Title: Peptidase, U32 family (PP_3497) in Pseudomonas putida [Q88H64]

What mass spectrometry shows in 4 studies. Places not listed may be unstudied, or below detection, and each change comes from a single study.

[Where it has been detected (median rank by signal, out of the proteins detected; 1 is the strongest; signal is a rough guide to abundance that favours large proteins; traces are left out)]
- cultured cells [no. 1000 of 1800 (4 studies, 970 to 1200)]

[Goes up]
- genome-reduced Pseudomonas putida KT2440 SEM1.4 cells grown on acetate minimal medium; acetate-evolved clone vs parental strain, both grown in 100 mM acetate: 2.6x (n=4)
- genome-reduced Pseudomonas putida KT2440 SEM1.4 cells grown on acetate minimal medium; gacA E197K and fabB L77P double mutant vs parental strain, both grown in 100 mM acetate: 2.7x (n=4)

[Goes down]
- Pseudomonas putida KT2440 engineered strain 2595; 48 h vs 8 h in deepwell plates: 10x (n=3)
- Pseudomonas putida KT2440 engineered strain 2595; 48 h vs 8 h in tubes: quantified only in tube 8 h (n=3)